# iff-2 Eukaryotic translation initiation factor 5A-2 in Caenorhabditis elegans [Q20751]

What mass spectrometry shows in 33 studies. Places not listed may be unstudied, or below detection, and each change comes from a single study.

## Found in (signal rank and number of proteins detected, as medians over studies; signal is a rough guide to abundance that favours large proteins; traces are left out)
- L4 larva; #190 of 3800 (2 studies, 82 to 290)
- dauer larva; #180 of 3100 (1 study)
- gravid adult; #190 of 3400 (1 study)
- larva; #190 of 3300 (1 study)
- whole body; #330 of 4900 (8 studies, middle half 260 to 410)
- whole organism; #310 of 3800 (7 studies, 75 to 1300)
- intestine; #240 of 2100 (1 study)
- adult worm; #250 of 2100 (1 study)
- whole animal; #420 of 4300 (5 studies, 5 to 1100)
- young adult; #470 of 3000 (4 studies, 190 to 1600)
- gonad; #550 of 2500 (1 study)
- whole worm; #730 of 1400 (1 study)

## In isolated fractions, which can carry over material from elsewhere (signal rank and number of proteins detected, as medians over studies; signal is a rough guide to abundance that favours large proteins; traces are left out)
- whole-animal lysate, soluble fraction; #93 of 4000 (1 study)
- L4 larva, mitochondria; #120 of 5900 (1 study)
- larva, soluble fraction; #58 of 790 (1 study)
- whole animal, polysomes; #170 of 2900 (1 study)
- whole animal, insoluble fraction; #210 of 3900 (1 study)
- whole-animal lysate, insoluble fraction; #360 of 2700 (1 study)

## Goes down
- single whole adult Caenorhabditis elegans worms | adult day 10 vs adult day 5 | 1.5-fold (n=10)
- insoluble protein aggregates from Caenorhabditis elegans | day 6 vs day 0, wild type | 1.6-fold (n=3)
- whole adult Caenorhabditis elegans worms fed E. coli HT115 | adult day 12 vs adult day 2, both control RNAi | 1.6-fold (n=5)
- 1-day-old adult Caenorhabditis elegans sek-1 mutant worms | cisplatin (300 ug/ml, 6 h) vs untreated, in sek-1 mutants | 1.4-fold (n=4)

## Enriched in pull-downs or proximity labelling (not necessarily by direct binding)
- anti-GFP immunoprecipitates from Caenorhabditis elegans animals | ENDU-2::EGFP pull-down vs control pull-down | quantified only in ENDU-2 IP (n=2)

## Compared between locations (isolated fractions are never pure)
- Caenorhabditis elegans | gonad vs intestine, single-worm tissue | 4.5-fold lower (n=6)
- Caenorhabditis elegans | gonad vs intestine, tissue pooled from five worms | 5.7-fold lower (n=4)
- Caenorhabditis elegans | gonad vs intestine | 5.2-fold lower (n=3)